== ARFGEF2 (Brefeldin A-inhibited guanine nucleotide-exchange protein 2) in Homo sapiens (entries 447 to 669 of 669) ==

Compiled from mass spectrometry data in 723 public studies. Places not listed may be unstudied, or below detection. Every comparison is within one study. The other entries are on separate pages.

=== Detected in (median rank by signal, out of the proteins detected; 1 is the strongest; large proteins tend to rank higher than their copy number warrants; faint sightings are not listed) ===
* myocardium [#3700 of 6000 (1 study)]
* prostate cancer cells [#4700 of 9600 (1 study)]
* bronchial epithelial cells (Homo sapiens with Severe acute respiratory syndrome coronavirus 2) [#3500 of 5400 (1 study)]
* PEO1 cells [#3800 of 6300 (1 study)]
* TEX cells [#4000 of 6800 (1 study)]
* pelvis [#3600 of 5400 (1 study)]
* CD4+ T cells [#4300 of 7700 (2 studies, 3800 to 4800)]
* synovial fibroblasts [#3800 of 6000 (1 study)]
* DKFZ-BT66 cells [#3700 of 5700 (1 study)]
* leukemic stem/progenitor cells [#4300 of 7800 (1 study)]
* A549-ACE2 cells (Homo sapiens with Severe acute respiratory syndrome-related coronavirus) [#3700 of 5700 (1 study)]
* microglia [#4200 of 7200 (1 study)]
* bronchial epithelial cells (Homo sapiens with Severe acute respiratory syndrome-related coronavirus) [#3700 of 5400 (1 study)]
* DAOY cells [#4200 of 7000 (1 study)]
* cortical organoids [#3900 of 6100 (1 study)]
* differentiated neural progenitor cells [#3900 of 5900 (1 study)]
* HAP1 cells [#4400 of 7400 (6 studies, 2000 to 4800)]
* vertebra [#3800 of 5700 (1 study)]
* AML cells [#3900 of 6000 (3 studies, 2500 to 4200)]
* DKFZ-BT40 cells [#3800 of 5600 (1 study)]
* iPSC-derived cardiomyocytes [#4000 of 6200 (3 studies, 3300 to 5500)]
* EGI-1 cells [#3900 of 5800 (1 study)]
* 2-cell embryo [#4000 of 6100 (1 study)]
* hESC-derived organoids [#4400 of 7200 (1 study)]
* pluripotent stem cells [#3900 of 5600 (1 study)]
* embryoid bodies [#4400 of 7200 (1 study)]
* N/TERT-1 keratinocytes [#4400 of 6900 (1 study)]
* Flp-In 293 cells [#4600 of 7700 (1 study)]
* OV231 cells [#4600 of 7200 (1 study)]
* mobilized peripheral blood CD34+ cells [#5000 of 8300 (1 study)]
* LPS141 cells [#4500 of 6600 (1 study)]
* medulloblastoma [#4800 of 7200 (1 study)]
* SK-N-BE(2) cells [#5000 of 7600 (1 study)]
* iPSC-derived dopaminergic neurons [#5700 of 8800 (1 study)]

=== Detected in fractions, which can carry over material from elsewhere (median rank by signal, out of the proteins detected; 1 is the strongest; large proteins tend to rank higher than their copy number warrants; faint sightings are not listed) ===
* plasma cells, cell surface [#250 of 3500 (1 study)]
* retinal pigment epithelium, mitochondria-enriched fraction [#420 of 4100 (1 study)]
* MDA-MB-231 cells, sheddome supernatant [#450 of 2100 (1 study)]
* Huh7 cells, cytoplasm [#770 of 5700 (1 study)]
* fibroblasts, cytosol (Homo sapiens with Murine respirovirus) [#820 of 5900 (1 study)]
* angular gyrus, sarkosyl-insoluble fraction [#940 of 7500 (1 study)]
* AMO-1 cells, cell surface [#640 of 3300 (2 studies, 480 to 800)]
* cerebral cortex, synaptoneurosomes [#820 of 5400 (1 study)]
* fibroblasts, cytosol [#890 of 6100 (1 study)]
* MM.1S cells, cell surface [#640 of 2900 (1 study)]
* HCT116 cells, nucleus [#850 of 3500 (1 study)]
* metastatic melanoma tissue, extracellular vesicles [#1300 of 6000 (1 study)]
* fibroblasts, organelles (Homo sapiens with Murine respirovirus) [#1400 of 6700 (1 study)]
* cerebral cortex, microvessels [#1400 of 6100 (1 study)]
* fibroblasts, organelles [#1500 of 6700 (1 study)]

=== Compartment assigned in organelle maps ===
* cytosol [NCI-H1975 cells, NCI-H727 cells]
* cytosol, including cytoskeleton [HCC827 cells, NCI-H322 cells]

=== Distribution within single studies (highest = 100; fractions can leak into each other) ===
* SK-BR-3 cells 100, HCC1569 cells 87, MCF7 cells 51, HCC70 cells 49, down to HCC1187 cells 33
* HCC1419 cells 100, T47D cells 41, BT-20 cells 39, SUM149PT cells 35, down to CAL-51 cells 28
* foreskin fibroblasts 100, induced pluripotent stem cells 48, embryoid bodies 39
* HT-29 cells 100, induced pluripotent stem cells 49, RKO cells 35
* SIG-M5 cells 100, THP-1 cells 80, SD-1 cells 69, HL-60 cells 67, down to KG-1a cells 41
* SK-MEL-3 cells 100, SK-MEL-1 cells 62, G-361 cells 56, SH-4 cells 45, down to RPMI-7951 cells 31
* COR-L24 cells 100, TT cells 79, SU.86.86 cells 75, KYSE-270 cells 30
* CAL-33 cells 100, SK-N-AS cells 49, Jurkat cells 43, HEK293T cells 33
* PLC/PRF/5 cells 100, HepG2 cells 98, HLF cells 67, HuH-1 cells 66, down to Hep3B cells 24
* NCI-H2030 cells 100, SK-MEL-2 cells 98, BLM cells 88, MCF7 cells 78, down to K562 cells 32
* SW1990 cells 100, AsPC-1 cells 73, Panc 10.05 cells 70, PANC-1 cells 44, down to MIA PaCa-2 cells 26
* HepG2 cells 100, GAMG cells 95, RKO cells 58, U2OS cells 41, down to K562 cells 11
* PLC/PRF/5 cells 100, HepG2 cells 99, HuH-1 cells 67, HLF cells 67, down to PH5CM-LTb1 cells 21
* fractions of HEK293T cells: whole 100, microsomes 60, REEP5-positive ER membrane vesicles 32
* fractions of HEK293T cells: whole 100, microsomes 68, SEC61b-positive ER membrane vesicles 39
* fractions of MDA-MB-231 cells: small extracellular vesicles 100, blebbisomes 75, large extracellular vesicles 51, motile vesicles 48

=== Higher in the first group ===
* doxycycline-induced EWSR1-FLI1 knockdown vs untreated, in human A673 Ewing sarcoma cells with doxycycline-inducible EWSR1-FLI1 shRNA: 1.6-fold (n=3)
* triple-negative breast tumor vs matched adjacent non-tumor tissue, in surgically resected breast tissue from patients with triple-negative breast cancer: 1.6-fold (n=9)
* BT-549 triple-negative breast cancer cells vs non-tumorigenic MCF-10A cells, in human BT-549 breast cancer cells vs human MCF-10A breast epithelial cells: 3.1-fold (n=9)
* SARS-CoV-2 infection (24 h) vs mock, in human Calu-3 cells: 1.5-fold (n=3)
* 25 µM mitragynine (24 h) vs DMSO vehicle, in human HT-29 colorectal adenocarcinoma cells: 2-fold (n=5)
* 50 µM mitragynine (24 h) vs DMSO vehicle, in human HT-29 colorectal adenocarcinoma cells: 2.8-fold (n=5)
* induced hepatocytes vs iPSCs, both control, in induced hepatocytes differentiated from human iPSCs in culture vs human induced pluripotent stem cells: 1.7-fold (n=5)
* day 2 vs day 0 of neuronal differentiation, in H9 human embryonic stem cells differentiating into induced neurons by NGN2 induction: 1.3-fold (n=2)
* day 4 vs day 0 of neuronal differentiation, in H9 human embryonic stem cells differentiating into induced neurons by NGN2 induction: 1.4-fold (n=2)
* day 6 vs day 0 of neuronal differentiation, in H9 human embryonic stem cells differentiating into induced neurons by NGN2 induction: 1.3-fold (n=2)
* day 8 vs day 0 of neuronal differentiation, in H9 human embryonic stem cells differentiating into induced neurons by NGN2 induction: 1.4-fold (n=2); this study has 2 more such comparisons
* day 7 of neuronal induction vs undifferentiated iPSCs, in human iPSC-derived cells carrying doxycycline-inducible NGN2, cultured feeder-free: 1.6-fold (n=3)
* day 14 of neuronal induction vs undifferentiated iPSCs, in human iPSC-derived cells carrying doxycycline-inducible NGN2, cultured feeder-free: 1.7-fold (n=3)
* day 60 vs day 5 of maturation, wild type, in human iPSC-derived cardiomyocytes: 2.2-fold (n=3)
* day 60 vs day 5 of maturation, cTnC D65A mutant, in human iPSC-derived cardiomyocytes: 3.2-fold (n=3)
* day 17 of differentiation vs day 0, in human induced pluripotent stem cells differentiated into keratinocytes in culture: 1.8-fold (n=5)
* day 7 of neuronal differentiation vs undifferentiated iPSCs, in human KOLF2.1J iPSCs differentiated into neurons in culture: 1.8-fold (n=5)
* day 10 of neuronal differentiation vs undifferentiated iPSCs, in human KOLF2.1J iPSCs differentiated into neurons in culture: 2.3-fold (n=5)
* day 14 of neuronal differentiation vs undifferentiated iPSCs, in human KOLF2.1J iPSCs differentiated into neurons in culture: 2.2-fold (n=5)
* day 21 of neuronal differentiation vs undifferentiated iPSCs, in human KOLF2.1J iPSCs differentiated into neurons in culture: 2.2-fold (n=5)
* day 28 of neuronal differentiation vs undifferentiated iPSCs, in human KOLF2.1J iPSCs differentiated into neurons in culture: 2.1-fold (n=5)
* day 5 vs day 0 of doxycycline-induced NGN3 differentiation, in human NGN3-inducible iPSC-derived neurons (NGN3m line) differentiated in culture: 1.5-fold (n=3)
* day 13 of differentiation vs day 0 iPSCs, in human Ff-I01 iPSCs differentiated into hepatocyte-like cells in 2D culture: 1.8-fold (n=3)
* day 17 of differentiation vs day 0 iPSCs, in human Ff-I01 iPSCs differentiated into hepatocyte-like cells in 2D culture: 3.5-fold (n=2)
* day 21 of differentiation vs day 0 iPSCs, in human Ff-I01 iPSCs differentiated into hepatocyte-like cells in 2D culture: 3-fold (n=3)
* basal-out suspension culture vs Matrigel culture, both in differentiation medium for 6 days, in human jejunal enteroids derived from adult stem cells: 1.8-fold (n=4)
* apical-out suspension culture vs Matrigel culture, both in differentiation medium for 6 days, in human jejunal enteroids derived from adult stem cells: 2.1-fold (n=4)
* hepatocellular carcinoma tumor vs adjacent non-tumor tissue, in liver tissue from patients with hepatocellular carcinoma: 2.5-fold (n=124)
* 10 nM R1881 vs ethanol vehicle, in human LNCaP cells grown in charcoal-stripped serum medium: 1.9-fold (n=3)
* day 15 of differentiation vs day 0, wild type, in human LUHMES cells differentiated towards neurons in culture: 1.7-fold (n=3)
* MDA-MB-231 triple-negative breast cancer cells vs non-tumorigenic MCF-10A cells, in human MDA-MB-231 breast cancer cells vs human MCF-10A breast epithelial cells: 5.2-fold (n=9)
* day 59 duct-like organoids vs day 13 pancreatic progenitors, in pancreatic cells differentiated in vitro from human embryonic stem cell line HUES8: 1.8-fold (n=3)
* U266 EVs vs MM.1s EVs, in extracellular vesicles from human U266 multiple myeloma cells vs extracellular vesicles from human MM.1s multiple myeloma cells: 2.9-fold (n=3)
* CPSF6 knockdown vs non-silencing control, both at 39 °C, in human U-2 OS osteosarcoma cells: 1.8-fold (n=4)
* reconditioning with whole blood vs decellularized, in tissue-engineered human veins: 1.6-fold (n=15)

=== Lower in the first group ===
* EBV infection (4 days) vs uninfected, in primary B cells isolated from human peripheral blood and cultured: 1.3-fold (n=3)
* EBV infection (7 days) vs uninfected, in primary B cells isolated from human peripheral blood and cultured: 1.3-fold (n=3)
* EBV infection (14 days) vs uninfected, in primary B cells isolated from human peripheral blood and cultured: 1.4-fold (n=3)
* HNF4A DNA-binding domain deletion vs wild type, at day 9, in hepatic progenitor cells (day 9 of differentiation) derived from human embryonic stem cells: 1.6-fold (n=4)
* chronic BRAF-inhibitor resistant vs parental, both DMSO-treated, in human K029A melanoma cells: 2-fold (n=3)
* imatinib-resistant ImR vs parental K562, both drug-free, in human K562 chronic myeloid leukemia cells and their imatinib-resistant derivative ImR: 1.4-fold (n=4)
* pancreatoblastoma vs normal, in formalin-fixed paraffin-embedded pancreas tissue from people: 2-fold (n=9)
* pancreatic ductal adenocarcinoma vs normal, in formalin-fixed paraffin-embedded pancreas tissue from people: 2.9-fold (n=9)
* signet ring carcinoma cells vs non-cancerous epithelial cells, in laser-microdissected cells from formalin-fixed prostate tissue of a patient with signet ring cell carcinoma: 1.5-fold (n=3)

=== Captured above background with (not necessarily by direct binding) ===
* 3xFLAG-AMBRA1 pull-down vs 3xFLAG alone, in anti-FLAG pull-downs from human BT-12 atypical teratoid rhabdoid tumor cells: 3.4-fold (n=5)
* 3xFLAG-AMBRA1 pull-down vs 3xFLAG alone, in anti-FLAG pull-downs from human CHLA-266 atypical teratoid rhabdoid tumor cells: 2.2-fold (n=5)
* wild-type Sec61b pull-down vs control pull-down, in Sec61b pull-downs from human HEK293 cells: quantified only in Sec61b WT (n=2)
* wild-type Sec61b pull-down with ER stress-inducing drug vs control pull-down, in Sec61b pull-downs from human HEK293 cells: quantified only in Sec61b WT + drug (n=2)
* APEX2-ULK1 vs APEX2 alone, both with non-targeting siRNA, in APEX2 proximity-labelling streptavidin pull-downs from human HEK293 Flp-In T-REx cells: 3.7-fold (n=3)
* APEX2-ULK1 vs APEX2 alone, both with FIP200 siRNA, in APEX2 proximity-labelling streptavidin pull-downs from human HEK293 Flp-In T-REx cells: 3-fold (n=3)
* FLAG-TOM20 pull-down vs control pull-down, in anti-FLAG pull-downs of mitochondria from human HEK293 Flp-In T-REx cells: 2.1-fold (n=4)
* TurboID-TMEM192 vs cytosolic TurboID-NES, both after starvation and replenishment, in streptavidin pull-downs of biotinylated proteins from human Flp-In T-REx 293 cells expressing TurboID fusions: 5.8-fold (n=3)
* mEGFP-SEC22B pull-down vs mEGFP alone pull-down, in GFP-Trap pull-downs from lentivirally transduced human HUVECs: 27-fold (n=3)
* IRE1α-FLAG pull-down vs control without transgene, in anti-FLAG pull-downs from human LS174T colon epithelial cells: quantified only in IRE1α-FLAG (n=3)
* Flag-UBL3 pull-down vs Flag-UBL3 C113/114A mutant pull-down, in anti-FLAG pull-downs from human MDA-MB-231 cells: 28-fold (n=3)
* IFNAR1-TurboID vs Lyn11-GFP-TurboID, no IFN-α2, in streptavidin pull-downs of biotinylated proteins from human MRC-5/hTERT lung fibroblasts expressing TurboID fusions: quantified only in IFNAR1 0 min (n=2)
* IFNAR2-TurboID vs Lyn11-GFP-TurboID, no IFN-α2, in streptavidin pull-downs of biotinylated proteins from human MRC-5/hTERT lung fibroblasts expressing TurboID fusions: quantified only in IFNAR2 0 min (n=3)
* HSP27 immunoprecipitation vs beads-only control, in anti-HSP27 immunoprecipitations from human PC-3 prostate cancer cells: 10-fold (n=3)
* SLAP-Flag pull-down vs control pull-down, in anti-Flag pull-downs from human SW620 colorectal cancer cells: 8-fold (n=3)

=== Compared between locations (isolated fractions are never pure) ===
* late vs early endosomes, infected without amphotericin B, in Homo sapiens A549 cells: 1.6-fold higher (n=3)
* nucleus vs cytosol, resting cells, in Homo sapiens CD4+ T cells: 3.4-fold lower (n=3)
* membrane/organelle fraction vs cytosol, resting cells, in Homo sapiens CD4+ T cells: 2.4-fold lower (n=3)
* fibroblasts vs iPSCs, in Homo sapiens: 2.1-fold higher (n=3)
* foreskin fibroblasts vs H9 embryonic stem cells, in Homo sapiens: 1.4-fold higher (n=3)
* foreskin fibroblasts vs HS980 embryonic stem cells, in Homo sapiens: 1.4-fold higher (n=3)
* microsomes vs cell lysate, in human HEK293T cells expressing cleavable epitope-tagged REEP5: 1.6-fold lower (n=3)
* microsomes vs cell lysate, in human HEK293T cells expressing cleavable epitope-tagged SEC61b: 1.5-fold lower (n=3)
* HepG2 cells vs PH5CH hepatocytes, in Homo sapiens: 3.7-fold higher (n=3)
* HT-29 cells vs iPSCs, in Homo sapiens: 2-fold higher (n=3)
* MoVes vs small EVs, in extracellular vesicles from human MDA-MB-231 breast cancer cells: 1.9-fold lower (n=3)
* ductal organoids vs exocrine tissue, in Homo sapiens: 2.7-fold lower (n=2)
* RKO cells vs iPSCs, in Homo sapiens: 1.4-fold lower (n=3)

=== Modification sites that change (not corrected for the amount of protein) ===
* S1015 phosphorylation (Q9Y6D5): okadaic acid vs untreated, in human retinal pigment epithelial cells: 3.6-fold higher (n=3)
* S1511 phosphorylation (Q9Y6D5): 10% serum (10 min) vs untreated, in human cardiac myocytes (HCM) in culture: 2.6-fold lower (n=4)
* S1511 phosphorylation (Q9Y6D5): Salmonella infection (2 h) vs uninfected, in human HCT116 cells: 1.8-fold higher (n=3)
* S1511 phosphorylation (Q9Y6D5): 10% serum (10 min) vs untreated, in human MIA PaCa-2 cells: 2.7-fold lower (n=4)
* S1511 phosphorylation (Q9Y6D5): cisplatin for 24 h vs untreated, V5-CT45 cells, in human OVCAR5 ovarian cancer cells: 2.5-fold higher (n=4)
* S1511 phosphorylation (Q9Y6D5): USP7 inhibitor (2 h) vs untreated, in human retinal pigment epithelial cells: 1.4-fold lower (n=3)
* S1511 phosphorylation (Q9Y6D5): okadaic acid vs untreated, in human retinal pigment epithelial cells: 2.6-fold higher (n=3)
* S1511 phosphorylation (Q9Y6D5): SCF (30 min) vs untreated, in human skin-derived mast cells cultured from skin: 2.1-fold lower (n=3)
* S1511 phosphorylation (Q9Y6D5): SCF (30 min) vs untreated, in human skin-derived mast cells cultured from foreskin tissue: 2.1-fold lower (n=3)
* S1511 phosphorylation (Q9Y6D5): 4 days vs 0 min of differentiation, in human pluripotent stem cells differentiating into cerebral organoids: 1.5-fold lower (n=4)
* S1511 phosphorylation (Q9Y6D5): 8 days vs 0 min of differentiation, in human pluripotent stem cells differentiating into cerebral organoids: 1.4-fold lower (n=4)
* S1511 phosphorylation (Q9Y6D5): MRTX1257 (72 h) vs DMSO, in human SW837 colorectal cancer cells: 1.4-fold higher (n=4)
* S1511 phosphorylation (Q9Y6D5): 100 nM trametinib (2 h) vs DMSO, in human WM239a melanoma cells stably transfected with empty vector: 15-fold lower (n=4)
* S1511 and/or S1513 phosphorylation (Q9Y6D5): differentiated adipocytes (solvent) vs preadipocytes, in differentiated human SGBS adipocytes at day 12 vs human SGBS preadipocytes: 6-fold higher (n=4)
* S1513 phosphorylation (Q9Y6D5): 10% serum (10 min) vs untreated, in human MIA PaCa-2 cells: 2.5-fold lower (n=4)
* S1513 phosphorylation (Q9Y6D5): vvDD-IL2 vaccinia virus infection vs mock, in human PANC-1 pancreatic carcinoma cells: 1.4-fold lower (n=4)
* S1514 phosphorylation (Q9Y6D5): cisplatin for 24 h vs untreated, V5-CT45 cells, in human OVCAR5 ovarian cancer cells: 1.9-fold higher (n=4)
* S1514 phosphorylation (Q9Y6D5): 2 µM rosiglitazone vs solvent control, in differentiated human SGBS adipocytes at day 12: 1.6-fold higher (n=4)
* S1514 phosphorylation (Q9Y6D5): additional 10% serum (10 min) vs untreated, in human SU-DHL-4 cells: 32-fold higher (n=4)
* S1525 phosphorylation (Q9Y6D5): CRP-XL (10 µg/ml, 5 min) vs resting, in washed blood platelets from healthy adult volunteers: 2.2-fold lower (n=5)
* S1525 phosphorylation (Q9Y6D5): additional 10% serum (10 min) vs untreated, in human SU-DHL-4 cells: 6.2-fold higher (n=4)
* S1525 and/or S1528 phosphorylation (Q9Y6D5): 10 µM ALGERNON (72 h) vs untreated, in human U251 glioblastoma cells: 1.6-fold lower (n=4)
* S1528 phosphorylation (Q9Y6D5): brigatinib (2.5 µM, 24 h) vs untreated, in human OVCAR-8 ovarian cancer cells: 1.5-fold higher (n=3)
* S1528 phosphorylation (Q9Y6D5): vvDD-IL2 vaccinia virus infection vs mock, in human PANC-1 pancreatic carcinoma cells: 1.3-fold lower (n=4)
* S1528 phosphorylation (Q9Y6D5): USP7 inhibitor (2 h) vs untreated, in human retinal pigment epithelial cells: 3.4-fold lower (n=3)
* S1528 phosphorylation (Q9Y6D5): USP7 inhibitor (4 h) vs untreated, in human retinal pigment epithelial cells: 3.7-fold lower (n=2)
* S1528 phosphorylation (Q9Y6D5): okadaic acid vs untreated, in human retinal pigment epithelial cells: 1.5-fold lower (n=3)
* S1528 phosphorylation (Q9Y6D5): 2 µM rosiglitazone vs solvent control, in differentiated human SGBS adipocytes at day 12: 2-fold higher (n=4)
* S1534 phosphorylation (Q9Y6D5): brigatinib (2.5 µM, 24 h) vs untreated, in human OVCAR-8 ovarian cancer cells: 1.9-fold higher (n=3)
* S214 phosphorylation (Q9Y6D5): 10% serum (10 min) vs untreated, in human BT-474 cells: 2.2-fold lower (n=4)
* S214 phosphorylation (Q9Y6D5): 10% serum (10 min) vs untreated, in human cardiac myocytes (HCM) in culture: 16-fold lower (n=4)
* S214 phosphorylation (Q9Y6D5): 10% serum (10 min) vs untreated, in human DLD-1 cells: 4.3-fold lower (n=4)
* S214 phosphorylation (Q9Y6D5): 10% serum (10 min) vs untreated, in human HaCaT cells: 3.4-fold lower (n=4)
* S214 phosphorylation (Q9Y6D5): 10% serum (10 min) vs untreated, in human ML-1 cells: 9.7-fold lower (n=4)
* S218 phosphorylation (Q9Y6D5): CRP-XL (10 µg/ml, 5 min) vs resting, in washed blood platelets from healthy adult volunteers: 2.7-fold higher (n=5)
* S218 phosphorylation (Q9Y6D5): monkeypox virus infection (12 h) vs mock, in human foreskin fibroblast HFF-1 cells: 2.1-fold higher (n=5)
* S218 phosphorylation (Q9Y6D5): monkeypox virus infection (24 h) vs mock, in human foreskin fibroblast HFF-1 cells: 4.7-fold higher (n=5)
* S218 phosphorylation (Q9Y6D5): activation for 6 h vs unstimulated, in human Jurkat T cells: 1.5-fold higher (n=3)
* S218 phosphorylation (Q9Y6D5): 500 nM HSND80 (4 h) vs DMSO, in human MDA-MB-231 breast cancer cells: 5.2-fold lower (n=4)
* S218 phosphorylation (Q9Y6D5): cisplatin for 24 h vs untreated, V5 control cells, in human OVCAR5 ovarian cancer cells: 2.1-fold higher (n=4)
* S218 phosphorylation (Q9Y6D5): cisplatin for 24 h vs untreated, V5-CT45 cells, in human OVCAR5 ovarian cancer cells: 2.3-fold higher (n=4)
* S218 phosphorylation (Q9Y6D5): DYRK1B-SFB overexpression (doxycycline, 36 h) vs DYRK1B control line, in human RPE1 epithelial cells: 1.6-fold lower (n=2)
* S218 phosphorylation (Q9Y6D5): hypoxia and glucose deprivation vs normoxia and glucose-replete, in human T24 bladder cancer cells: 2-fold lower (n=3)
* S227 phosphorylation (Q9Y6D5): CRP-XL (10 µg/ml, 5 min) vs resting, in washed blood platelets from healthy adult volunteers: 1.4-fold lower (n=5)
* S227 phosphorylation (Q9Y6D5): nifedipine vs DMSO control, in human cardiac organoids derived from pluripotent stem cells in culture: 1.5-fold higher (n=4)
* S227 phosphorylation (Q9Y6D5): Salmonella infection (30 min) vs uninfected, in human HCT116 cells: 1.8-fold lower (n=3)
* S227 phosphorylation (Q9Y6D5): monkeypox virus infection (12 h) vs mock, in human foreskin fibroblast HFF-1 cells: 1.7-fold higher (n=5)
* S227 phosphorylation (Q9Y6D5): monkeypox virus infection (24 h) vs mock, in human foreskin fibroblast HFF-1 cells: 3.6-fold higher (n=5)
* S227 phosphorylation (Q9Y6D5): lapatinib (24 h) vs DMSO, in human OE19 oesophageal adenocarcinoma cells: 1.6-fold higher (n=3)
* S227 phosphorylation (Q9Y6D5): vvDD-IL2 vaccinia virus infection vs mock, in human PANC-1 pancreatic carcinoma cells: 1.4-fold lower (n=4)
* S227 phosphorylation (Q9Y6D5): DYRK1B-SFB overexpression (doxycycline, 36 h) vs DYRK1B control line, in human RPE1 epithelial cells: 1.4-fold lower (n=2)
* S227 phosphorylation (Q9Y6D5): 2 µM rosiglitazone vs solvent control, in differentiated human SGBS adipocytes at day 12: 1.5-fold higher (n=4)
* S227 phosphorylation (Q9Y6D5): differentiated adipocytes (solvent) vs preadipocytes, in differentiated human SGBS adipocytes at day 12 vs human SGBS preadipocytes: 2.5-fold higher (n=4)
* S227 phosphorylation (Q9Y6D5): MRTX1257 (72 h) vs DMSO, in human SW837 colorectal cancer cells: 1.4-fold higher (n=4)
* S227 phosphorylation (Q9Y6D5): lipid-tethered Siglec-9 glycopolypeptide vs vehicle, both with LPS for 5 min, in CMAS knockout THP-1 macrophages stimulated with LPS: 1.7-fold lower (n=3)
* S240 phosphorylation (Q9Y6D5): 30 min anti-IgM stimulation vs unstimulated, both with DMSO solvent, in human BL-2 Burkitt lymphoma cells: 1.9-fold lower (n=2)
* S277 phosphorylation (Q9Y6D5): 30 min anti-IgM stimulation vs unstimulated, both with DMSO solvent, in human BL-2 Burkitt lymphoma cells: 1.8-fold higher (n=2)
* S277 phosphorylation (Q9Y6D5): 10% serum (10 min) vs untreated, in human DLD-1 cells: 1.6-fold higher (n=4)
* S277 phosphorylation (Q9Y6D5): MRTX1257 (24 h) vs DMSO, in human NCI-H358 lung cancer cells: 1.3-fold lower (n=4)
* S277 phosphorylation (Q9Y6D5): 10% serum (10 min) vs untreated, in human HaCaT cells: 2.5-fold higher (n=4)
* S277 phosphorylation (Q9Y6D5): Salmonella infection (30 min) vs uninfected, in human HCT116 cells: 1.6-fold higher (n=3)
* S277 phosphorylation (Q9Y6D5): 14H SGK inhibitor vs DMSO, both with IGF1, in human HEK293 cells: 2.2-fold lower (n=3)
* S277 phosphorylation (Q9Y6D5): glucagon vs vehicle, in human hepatocellular carcinoma cells, phosphopeptide-enriched: 2-fold higher (n=4)
* S277 phosphorylation (Q9Y6D5): monkeypox virus infection (24 h) vs mock, in human foreskin fibroblast HFF-1 cells: quantified only in MPXV 24 h (n=5)
* S277 phosphorylation (Q9Y6D5): brigatinib (2.5 µM, 24 h) vs untreated, in human OVCAR-8 ovarian cancer cells: 1.9-fold lower (n=3)
* S277 phosphorylation (Q9Y6D5): USP7 inhibitor (4 h) vs untreated, in human retinal pigment epithelial cells: 1.7-fold lower (n=2)
* S277 phosphorylation (Q9Y6D5): 2 µM rosiglitazone vs solvent control, in differentiated human SGBS adipocytes at day 12: 1.7-fold higher (n=4)
* S277 phosphorylation (Q9Y6D5): differentiated adipocytes (solvent) vs preadipocytes, in differentiated human SGBS adipocytes at day 12 vs human SGBS preadipocytes: 2.4-fold higher (n=4)
* S277 phosphorylation (Q9Y6D5): SCF (8 min) vs untreated, in human skin-derived mast cells cultured from skin: 4.6-fold higher (n=3)
* S277 phosphorylation (Q9Y6D5): SCF (30 min) vs untreated, in human skin-derived mast cells cultured from skin: 4.8-fold higher (n=3)
* S277 phosphorylation (Q9Y6D5): SCF (8 min) vs untreated, in human skin-derived mast cells cultured from foreskin tissue: 4.6-fold higher (n=3)
* S277 phosphorylation (Q9Y6D5): SCF (30 min) vs untreated, in human skin-derived mast cells cultured from foreskin tissue: 4.8-fold higher (n=3)
* S277 phosphorylation (Q9Y6D5): 4 days vs 0 min of differentiation, in human pluripotent stem cells differentiating into cerebral organoids: 1.5-fold lower (n=4)
* S277 phosphorylation (Q9Y6D5): MRTX1257 (24 h) vs DMSO, in human SW837 colorectal cancer cells: 1.3-fold lower (n=4)
* S348 phosphorylation (Q9Y6D5): cisplatin for 24 h vs untreated, V5 control cells, in human OVCAR5 ovarian cancer cells: 2.2-fold higher (n=4)
* S590 phosphorylation (Q9Y6D5): 10% serum (10 min) vs untreated, in human DLD-1 cells: 6.1-fold lower (n=4)
* S614 phosphorylation (Q9Y6D5): 10% serum (10 min) vs untreated, in human cardiac myocytes (HCM) in culture: 2.1-fold lower (n=4)
* S614 phosphorylation (Q9Y6D5): vvDD-IL2 vaccinia virus infection vs mock, in human PANC-1 pancreatic carcinoma cells: 1.8-fold lower (n=4)
* S614 phosphorylation (Q9Y6D5): 2 µM rosiglitazone vs solvent control, in differentiated human SGBS adipocytes at day 12: quantified only in rosiglitazone (n=4)
* S614 phosphorylation (Q9Y6D5): MRTX1257 (72 h) vs DMSO, in human SW837 colorectal cancer cells: 1.6-fold higher (n=4)
* S617 phosphorylation (Q9Y6D5): cisplatin for 24 h vs untreated, V5 control cells, in human OVCAR5 ovarian cancer cells: 3.2-fold higher (n=4)
* T244 phosphorylation (Q9Y6D5): hypoxia and glucose deprivation vs normoxia and glucose-replete, in human 5637 bladder cancer cells: quantified only in 5637 normoxia (n=3)
* T244 phosphorylation (Q9Y6D5): 30 min anti-IgM stimulation vs unstimulated, both with DMSO solvent, in human BL-2 Burkitt lymphoma cells: 1.5-fold lower (n=2)
* T244 phosphorylation (Q9Y6D5): MRTX1257 (24 h) vs DMSO, in human MIA PaCa-2 pancreatic cancer cells: 1.6-fold lower (n=4)